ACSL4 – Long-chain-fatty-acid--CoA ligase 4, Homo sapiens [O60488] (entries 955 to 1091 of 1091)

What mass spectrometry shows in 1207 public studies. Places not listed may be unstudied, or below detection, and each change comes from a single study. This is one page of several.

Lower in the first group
  day 6 vs day 0 of neuronal differentiation [H9 human embryonic stem cells differentiating into induced neurons by NGN2 induction]: 1.8× (n=2)
  day 8 vs day 0 of neuronal differentiation [H9 human embryonic stem cells differentiating into induced neurons by NGN2 induction]: 1.7× (n=2)
  day 60 vs day 5 of maturation, wild type [human iPSC-derived cardiomyocytes]: 3.7× (n=3)
  day 17 of differentiation vs day 0 [human induced pluripotent stem cells differentiated into keratinocytes in culture]: 2× (n=5)
  day 4 of differentiation vs day 0 iPSCs [human Ff-I01 iPSCs differentiated into hepatocyte-like cells in 2D culture]: 1.8× (n=2)
  day 7 of differentiation vs day 0 iPSCs [human Ff-I01 iPSCs differentiated into hepatocyte-like cells in 2D culture]: 1.5× (n=3)
  day 9 of differentiation vs day 0 iPSCs [human Ff-I01 iPSCs differentiated into hepatocyte-like cells in 2D culture]: 1.8× (n=3)
  day 11 of differentiation vs day 0 iPSCs [human Ff-I01 iPSCs differentiated into hepatocyte-like cells in 2D culture]: 3.1× (n=3)
  apical-out suspension culture vs Matrigel culture, both in differentiation medium for 6 days [human jejunal enteroids derived from adult stem cells]: 4.8× (n=4)
  RNF19B activation vs non-targeting control, both after CTL019 CAR-T cells [human JeKo-1 mantle cell lymphoma cells with CRISPR activation]: 1.5× (n=3)
  chronic BRAF-inhibitor resistant vs parental, both DMSO-treated [human K029A melanoma cells]: 1.5× (n=3)
  differentiation day 2 (48 h) vs proliferating myoblasts (day -1) [immortalized human KM155C25 skeletal muscle satellite cells]: 1.4× (n=3)
  LNCaP prostate cancer cells vs benign RWPE-1 cells, both in MEM [human LNCaP prostate cancer cells vs human RWPE-1 benign prostate epithelial cells]: 4.4× (n=3)
  squamous cell carcinoma vs adenocarcinoma [primary non-small cell lung tumours from patients]: 1.6× (n=24)
  TR-57 (150 nM, 48 h) vs DMSO vehicle [human MDA-MB-231 triple-negative breast cancer cells]: 1.7× (n=11)
  formalin-fixed paraffin-embedded vs fresh frozen preservation [WHO grade I meningioma tumour tissue from patients]: 2.4× (n=8)
  100 nM crenolanib vs DMSO control [human MOLM-14 acute myeloid leukemia cells]: 1.3× (n=3)
  100 nM crenolanib vs DMSO control [extracellular vesicles secreted by human MOLM-14 acute myeloid leukemia cells]: 2× (n=3)
  10 nM crenolanib plus 50 nM HPI-1 vs DMSO control [extracellular vesicles secreted by human MOLM-14 acute myeloid leukemia cells]: 1.8× (n=3)
  M2a (M-CSF, then IL-4 and IL-13) vs M1 (GM-CSF, then LPS and IFN-γ) [primary human monocyte-derived macrophages differentiated in vitro from blood CD14+ monocytes]: 3.4× (n=4)
  M2c (M-CSF, then IL-10) vs M1 (GM-CSF, then LPS and IFN-γ) [primary human monocyte-derived macrophages differentiated in vitro from blood CD14+ monocytes]: 2.8× (n=4)
  baicalein vs control, both stimulated with TGF-β1 [human MRC-5 lung fibroblast cells]: 1.9× (n=3)
  DNMT3L knockout vs wild type [chromatin-enriched fraction of human H9 naive pluripotent stem cells]: 1.6× (n=3)
  IFN-γ (48 h) vs no IFN-γ, both with negative control siRNA [human NCI-H1944 lung adenocarcinoma cells]: 1.4× (n=3)
  day 120 vs day 40 in hSYN1::dTomato+ neurons [hSYN1::dTomato-positive cells FACS-sorted from telencephalic organoids grown from human H9 dual reporter stem cells]: 1.6× (n=3)
  MEK inhibitor (72 h) vs DMSO [human high-grade serous ovarian cancer cells]: 1.8× (n=3)
  long-term zinc treatment vs untreated [human PC-3 prostate cancer cells]: 2.3× (n=3)
  fragile X syndrome vs control [neurons differentiated from human pluripotent stem cells]: 1.5× (n=4)
  day 3 vs day 0 of neuronal induction, 2D culture [human ReNcell neural stem cells differentiated into neurons]: 2.6× (n=2)
  day 8 vs day 0 of neuronal induction, 2D culture [human ReNcell neural stem cells differentiated into neurons]: 2.9× (n=2)
  day 18 vs day 0 of neuronal induction, 2D culture [human ReNcell neural stem cells differentiated into neurons]: 2.8× (n=2)
  10 µM TBBPA vs DMSO (8 days) [in vitro differentiated human SGBS adipocytes]: 2.1× (n=4)
  2% DMSO vs N2B27 medium without DMSO [human naive pluripotent stem cells differentiated in 2D culture toward trophectoderm]: 1.6×

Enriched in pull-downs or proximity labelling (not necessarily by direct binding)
  CAR-BirA BioID vs control construct [streptavidin pull-downs from human 16HBE bronchial epithelial cells]: 9× (n=4)
  CD9-TurboID vs cytosolic TurboID, 60 min biotin [streptavidin pull-downs of biotinylated proteins from CD9-knockout human A549 lung epithelial cells]: quantified only in CD9 uninfected 60 min (n=3)
  CD9-TurboID vs cytosolic TurboID, 240 min biotin [streptavidin pull-downs of biotinylated proteins from CD9-knockout human A549 lung epithelial cells]: 37× (n=3)
  BirA-ADAR1 p110 vs BirA-GFP, both poly(I:C) treated [BioID proximity-labeling pull-downs from human Flp-In T-REx 293 cells]: quantified only in p110 poly(I:C) (n=3)
  RNA1.2 sense probe vs antisense probe [lncRNA RAP-MS pull-downs from human foreskin fibroblasts lytically infected with HCMV Toledo]: quantified only in RNA1.2 sense (n=2)
  V5-MOSPD2 pull-down vs untagged control pull-down [anti-V5 nanobody pull-downs from Toxoplasma gondii ME49-infected human foreskin fibroblasts]: quantified only in V5-MOSPD2 bait (n=2)
  TOM20-miniTurbo BioID vs CPT1A-miniTurbo BioID control [streptavidin pull-downs of biotinylated proteins from human HCT116 cells expressing endogenous miniTurbo fusions]: 4.8× (n=2)
  SLC6A8 wild-type pull-down vs GFP alone [Strep-Tactin pull-downs from human HEK293 Jump-In cells expressing Strep-HA tagged bait]: quantified only in SLC6A8 WT (n=2)
  LYN-miniTurbo pull-down vs GFP-miniTurbo, both DMSO [streptavidin pull-downs of miniTurbo proximity labelling in human Flp-In T-REx 293 cells]: 3.6× (n=3)
  anti-CCT3 IP vs mock IgG IP, nuclear fraction [pull-downs from the nuclear fraction of DSP-crosslinked human HEK293-F cells]: quantified only in nucleus CCT3 (n=4)
  SFB-FAM134B pull-down vs SFB-empty pull-down, both with non-targeting siRNA [pull-downs of SFB-tagged proteins from human HEK293T cells]: 4× (n=3)
  lysosomal APEX2 (LAMP1) vs cytosolic APEX2 (NES) [streptavidin pull-downs of APEX2-biotinylated proteins from human HEK293T cells]: 2.6× (n=3)
  late endosome/lysosome APEX2 (LAMTOR1) vs cytosolic APEX2 (NES) [streptavidin pull-downs of APEX2-biotinylated proteins from human HEK293T cells]: 2.2× (n=3)
  split TurboID tau repeat domain proximity labeling vs mock transfection [streptavidin pull-downs of biotinylated proteins from human HEK293T cells]: quantified only in split TurboID TauRD (n=6)
  TOMM22-FLAG pull-down vs empty vector pull-down, both after tBu-PhoX crosslinking [anti-FLAG pull-downs from mitochondria of human HEK293T cells]: 16× (n=5)
  NUDT5 Y74F-3xFlag pull-down vs untagged control pull-down [anti-FLAG pull-downs from human HEK293T cells]: 3.2× (n=3, technical repeats)
  p53 pull-down vs IgG control, in starvation medium [anti-p53 (DO1) RIME pull-downs from nuclei of human HepG2 cells]: 5.5× (n=3)
  HBc-HA pull-down vs empty vector control pull-down [anti-HA pull-downs from human HepG2-NTCP cells transfected with empty vector or HA-tagged hepatitis B virus core protein]: quantified only in HBc-HA (n=3)
  POU5F1B-HA pull-down vs GFP control [anti-HA pull-downs from human HT29 colorectal cancer cells with doxycycline-induced transgene]: 2.4× (n=3)
  His-VHHp62 pull-down vs beads without VHHp62 [anti-His magnetic bead pull-downs from lysates of human Huh7 cells]: 2.3× (n=3)
  EV RNA-tagged pull-down vs control, 3 h co-incubation [RNA-binding protein pull-downs from human Jurkat T cells co-incubated with EVs from RBE cells]: quantified only in EV RNA 3 h (n=3)
  EV RNA-tagged pull-down vs control, 5 h co-incubation [RNA-binding protein pull-downs from human Jurkat T cells co-incubated with EVs from RBE cells]: quantified only in EV RNA 5 h (n=3)
  TLR7 probe vs IgG control [streptavidin pull-downs of cell-surface proximity-labelled human MEL562 melanoma cells]: 6.6× (n=3)
  anti-USP15 IP vs IgG IP, both after mitomycin C [immunoprecipitates from human MV4-11 acute myeloid leukemia cells]: 2.4× (n=3)
  673A-Ald probe pull-down vs DMSO no-probe control [streptavidin pull-downs from human cells with doxycycline-induced NRAS Q61R expression after 14 days of senescence induction]: 2.8× (n=4)
  OB-b3 probe (1 µM) vs null probe (20 µM) [biotin-azide Neutravidin pull-downs of photo-crosslinked probe-labelled proteins from human SJSA-1 cells]: quantified only in OB-b3 probe (n=4)
  OP-1 probe (10 µM) vs null probe (20 µM) [biotin-azide Neutravidin pull-downs of photo-crosslinked probe-labelled proteins from human SJSA-1 cells]: quantified only in OP-1 probe (n=4)
  YFP-PML pull-down vs wild-type control pull-down, both untreated [anti-GFP nanobody pull-downs from nuclear extracts of human U2OS cells]: 2.7× (n=4)
  YFP-PML pull-down vs wild-type control pull-down, both treated with 1 uM arsenic for 2 h [anti-GFP nanobody pull-downs from nuclear extracts of human U2OS cells]: 3.9× (n=4)

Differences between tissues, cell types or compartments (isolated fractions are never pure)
  primary adipocytes vs stromal vascular fraction [Homo sapiens]: 1.6× higher (n=7)
  P1 subpopulation vs unfractionated bulk sEVs [Homo sapiens cardiac progenitor cells extracellular vesicles]: 3.5× higher (n=4)
  P1 vs P2 subpopulation [small extracellular vesicles from human cardiac progenitor cell cultures, SEC-separated]: 4.1× higher (n=4)
  membrane/organelle fraction vs cytosol, resting cells [Homo sapiens CD4+ T cells]: 4.9× higher (n=3)
  cultured fibroblasts vs cultured keratinocytes [Homo sapiens]: 2.4× lower (n=5)
  embryonic stem cells vs foreskin fibroblasts [Homo sapiens]: 2.5× lower (n=3)
  fibroblasts vs embryonic stem cells [Homo sapiens]: 1.8× higher (n=3)
  foreskin fibroblasts vs H9 embryonic stem cells [Homo sapiens]: 1.5× lower (n=3)
  foreskin fibroblasts vs HS980 embryonic stem cells [Homo sapiens]: 1.4× lower (n=3)
  nuclear vs cytoplasmic fraction, mock-infected [Homo sapiens foreskin fibroblasts]: 3.7× lower (n=3)
  nuclear fraction vs cytoplasmic fraction [Homo sapiens HEK293F cells]: 4× lower (n=4)
  microsomes vs cell lysate [human HEK293T cells expressing cleavable epitope-tagged REEP5]: 3.1× higher (n=3)
  hepatic stellate cells vs hepatocytes [Homo sapiens]: 3.9× higher (n=3)
  HepG2 cells vs PH5CH hepatocytes [Homo sapiens]: 2.8× higher (n=3)
  Huh-7 Lunet hepatoma cells vs HEK293 cells [Homo sapiens]: 16× higher (n=4)
  HUVECs vs iPSCs [Homo sapiens]: 2.2× higher (n=3)
  hiPS cells vs HEK293 cells, both carrying inducible KRAB-dCas9 [Homo sapiens]: 4.5× higher (n=3)
  100,000 g pellet vs 10,000 g pellet [extracellular vesicles from conditioned medium of human Jurkat cells]: 1.8× higher (n=3)
  KURAMOCHI vs OVSAHO cells [Homo sapiens]: 2.1× lower (n=6)
  KURAMOCHI vs NIHOVCAR3 cells [Homo sapiens]: 1.8× higher (n=6)
  liver sinusoidal endothelial cells vs hepatocytes [Homo sapiens]: 2.8× higher (n=3)
  low-density vs normal-density neutrophils, both from G-CSF-treated donors [Homo sapiens]: 8.4× lower (n=6)
  MCF-7 vs HEK293 cells [Homo sapiens]: 2.8× lower (n=3)
  nucleus vs whole cell input [human neural stem cells]: 1.7× lower (n=4)
  nucleus vs cytosol [human neural stem cells]: 1.9× lower (n=4)
  hSYN1::dTomato+ neurons vs SOX2::EGFP+ progenitors at day 40 [Homo sapiens]: 2.9× higher (n=3)
  hSYN1::dTomato+ neurons vs SOX2::EGFP+ progenitors at day 60 [Homo sapiens]: 3× higher (n=3)
  hSYN1::dTomato+ neurons vs SOX2::EGFP+ progenitors at day 90 [Homo sapiens]: 2.4× higher (n=3)
  hSYN1::dTomato+ neurons vs SOX2::EGFP+ progenitors at day 120 [Homo sapiens]: 2.1× higher (n=3)
  ductal organoids vs exocrine tissue [Homo sapiens]: 3.6× higher (n=2)
  stroma vs tumor epithelium [Homo sapiens]: 2.1× lower (n=15)
  RKO cells vs iPSCs [Homo sapiens]: 1.9× higher (n=3)
  small extracellular vesicles vs cell lysate [human SW480 colorectal cancer cells]: 32× higher (n=3)
  large extracellular vesicles vs cell lysate [human SW480 colorectal cancer cells]: 33× higher (n=3)
  small membrane-bound remnants vs cell lysate [human SW480 colorectal cancer cells]: 15× higher (n=3)
  small extracellular vesicles vs cell lysate [human SW620 colorectal cancer cells]: 19× higher (n=3)
  large extracellular vesicles vs cell lysate [human SW620 colorectal cancer cells]: 19× higher (n=3)
  small membrane-bound remnants vs cell lysate [human SW620 colorectal cancer cells]: 6.7× higher (n=3)
  extruded nanovesicles vs whole cell lysate [Homo sapiens trophectoderm stem cells]: 2.4× higher (n=5)
  extracellular vesicles vs whole cell lysate [Homo sapiens trophectoderm stem cells]: 9.7× higher (n=6)

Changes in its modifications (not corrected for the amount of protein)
  K117 acetylation (O60488): MS-275 (3 µM, 24 h) vs untreated [human HAP1 cells]: 1.4× higher (n=3)
  K117 acetylation (O60488): HDAC3 knockout with catalytically inactive HDAC3 vs wild type [human HAP1 cells]: 2.1× higher (n=3)
  K354 acetylation (O60488): MS-275 (3 µM, 24 h) vs untreated [human HAP1 cells]: 1.3× higher (n=3)
  K354 acetylation (O60488): HDAC3 knockout with catalytically inactive HDAC3 vs wild type [human HAP1 cells]: 1.5× higher (n=3)
  K354 ubiquitination (diGly remnant on lysine) (O60488): CCNF knockout vs wild type [human SH-SY5Y cells]: 1.6× higher (n=4)
  K354 GlyGly(K) remnant of ubiquitin and ISG15 conjugation (O60488): ISG15 knockdown vs control [lipid droplets isolated from oleic acid-treated, Mycobacterium tuberculosis-infected human THP-1 macrophages]: 2.5× lower (n=3)
  K401 acetylation (O60488): MS-275 (3 µM, 24 h) vs untreated [human HAP1 cells]: 1.5× higher (n=3)
  K401 acetylation (O60488): HDAC3 knockout with catalytically inactive HDAC3 vs wild type [human HAP1 cells]: 1.6× higher (n=3)
  K401 ubiquitination (GlyGly-lysine) (O60488): TRAF7 knockdown vs GFP shRNA control [human meningeal cells derived from primary cells, cultured in vitro]: 2.9× lower (n=3)
  K401 GlyGly(K) remnant of ubiquitin and ISG15 conjugation (O60488): ISG15 knockdown vs control [lipid droplets isolated from oleic acid-treated, Mycobacterium tuberculosis-infected human THP-1 macrophages]: 2× higher (n=3)
  K407 acetylation (O60488): HDAC3 knockout with catalytically inactive HDAC3 vs wild type [human HAP1 cells]: 1.6× higher (n=3)
  K426 acetylation (O60488): MS-275 (3 µM, 24 h) vs untreated [human HAP1 cells]: 1.6× higher (n=3)
  K426 acetylation (O60488): HDAC3 knockout with catalytically inactive HDAC3 vs wild type [human HAP1 cells]: 1.9× higher (n=3)
  K498 acetylation (O60488): MS-275 (3 µM, 24 h) vs untreated [human HAP1 cells]: 1.4× higher (n=3)
  K498 acetylation (O60488): HDAC3 knockout with catalytically inactive HDAC3 vs wild type [human HAP1 cells]: 1.9× higher (n=3)
  K621 ubiquitination (GlyGly-lysine) (O60488): TRAF7 knockdown vs GFP shRNA control [human meningeal cells derived from primary cells, cultured in vitro]: 3.6× lower (n=3)
  K661 ubiquitination (GlyGly-lysine) (O60488): TRAF7 knockdown vs GFP shRNA control [human meningeal cells derived from primary cells, cultured in vitro]: 2.9× lower (n=3)
  K702 ubiquitination (GlyGly-lysine) (O60488): TRAF7 knockdown vs GFP shRNA control [human meningeal cells derived from primary cells, cultured in vitro]: 3.5× lower (n=3)
  K89 acetylation (O60488): MS-275 (3 µM, 24 h) vs untreated [human HAP1 cells]: 1.5× higher (n=3)
  K89 acetylation (O60488): HDAC3 knockout with catalytically inactive HDAC3 vs wild type [human HAP1 cells]: 1.6× higher (n=3)
  S447 phosphorylation (O60488): DYRK1B-SFB overexpression (doxycycline, 36 h) vs DYRK1B control line [human RPE1 epithelial cells]: 1.9× higher (n=2)
  S447 phosphorylation (O60488): kinase-dead DYRK1A(K188R)-SFB vs wild-type DYRK1A-SFB overexpression [human RPE-1 retinal pigment epithelial cells]: 1.3× lower (n=4)
  S674 phosphorylation (O60488): USP7 inhibitor (4 h) vs untreated [human retinal pigment epithelial cells]: 1.5× higher (n=2)
  S674 phosphorylation (O60488): DYRK1B-SFB overexpression (doxycycline, 36 h) vs DYRK1B control line [human RPE1 epithelial cells]: 8.4× higher (n=2)
  S674 phosphorylation (O60488): DYRK1A(WT)-SFB overexpression vs parental [human RPE-1 retinal pigment epithelial cells]: 4.4× higher (n=4)
  S674 phosphorylation (O60488): kinase-dead DYRK1A(K188R)-SFB vs wild-type DYRK1A-SFB overexpression [human RPE-1 retinal pigment epithelial cells]: 6× lower (n=4)
  S674 phosphorylation (O60488): SCF (8 min) vs untreated [human skin-derived mast cells cultured from skin]: 1.8× higher (n=3)
  S674 phosphorylation (O60488): SCF (30 min) vs untreated [human skin-derived mast cells cultured from skin]: 1.7× higher (n=3)
  S674 phosphorylation (O60488): SCF (8 min) vs untreated [human skin-derived mast cells cultured from foreskin tissue]: 1.8× higher (n=3)
  S674 phosphorylation (O60488): SCF (30 min) vs untreated [human skin-derived mast cells cultured from foreskin tissue]: 1.7× higher (n=3)
  T679 phosphorylation (O60488): okadaic acid vs untreated [human retinal pigment epithelial cells]: 1.4× lower (n=3)
  Y227 tyrosine phosphorylation (O60488): CSK inhibitor (15 min) vs DMSO [human TMD8 B-cell lymphoma cells]: 1.6× lower (n=3)
  Y582 phosphotyrosine (O60488): BTK L528W vs wild-type BTK, both DMSO-treated [human TMD8 lymphoma cells expressing BTK]: 1.6× higher (n=2)
  Y582 phosphotyrosine (O60488): pirtobrutinib vs DMSO in wild-type BTK cells [human TMD8 lymphoma cells expressing BTK]: 1.7× higher (n=2)
  Y582 phosphotyrosine (O60488): pirtobrutinib vs DMSO in BTK L528W cells [human TMD8 lymphoma cells expressing BTK]: 1.4× higher (n=3)